hrpu-2 – RRM domain-containing protein, Caenorhabditis elegans

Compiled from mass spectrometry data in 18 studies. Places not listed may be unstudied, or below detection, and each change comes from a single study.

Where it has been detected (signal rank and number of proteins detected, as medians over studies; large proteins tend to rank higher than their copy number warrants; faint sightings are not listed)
• gonad  #470 of 2500 (1 study)
• embryo  #780 of 1900 (1 study)
• whole animal  #1300 of 4700 (2 studies, 1200 to 1300)
• young adult  #1400 of 4900 (1 study)
• whole organism  #1500 of 4500 (5 studies, 1000 to 2400)
• L4 larva  #1000 of 1700 (1 study)
• adult worm  #1200 of 1900 (1 study)
• intestine  #1400 of 2100 (1 study)

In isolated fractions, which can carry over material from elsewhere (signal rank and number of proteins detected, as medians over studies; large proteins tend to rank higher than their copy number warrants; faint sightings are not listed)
• whole animal, polysomes  #660 of 2900 (1 study)
• whole animal, insoluble fraction  #980 of 3900 (1 study)

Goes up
• insoluble protein aggregates from Caenorhabditis elegans; day 6 vs day 0, wild type: 1.7× (n=3)
• insoluble fraction of lysate from non-synchronized hsp-17 deletion Caenorhabditis elegans heated at 37 °C; added Hsp16.2 vs no added chaperone: 4.2× (n=4)

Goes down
• soluble fraction of lysate from non-synchronized hsp-17 deletion Caenorhabditis elegans heated at 37 °C; added Hsp17 vs no added chaperone: 3.3× (n=4)

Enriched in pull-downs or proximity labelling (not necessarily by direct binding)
• immunoprecipitates from wild-type Caenorhabditis elegans at day 5 of adulthood; anti-Lys48-linked polyubiquitin IP vs anti-FLAG control IP: quantified only in K48 polyUb IP (n=3)
• anti-GFP nanobody pull-downs from embryo extracts of C. elegans expressing GFP-3xFLAG-CMTR-1; GFP-CMTR-1 pull-down vs control beads: 3.2× (n=4)
• streptavidin pull-downs from Caenorhabditis elegans worms; UFD-3 TurboID pull-down vs no TurboID control: 4.4× (n=3)
• anti-GFP immunoprecipitates from Caenorhabditis elegans animals; ENDU-2::EGFP pull-down vs control pull-down: quantified only in ENDU-2 IP (n=2)

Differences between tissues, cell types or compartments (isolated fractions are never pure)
• Caenorhabditis elegans; gonad vs intestine, single-worm tissue: 8.7× higher (n=6)
• Caenorhabditis elegans; gonad vs intestine, tissue pooled from five worms: 3.2× higher (n=4)
• Caenorhabditis elegans; gonad vs intestine: 4.6× higher (n=3)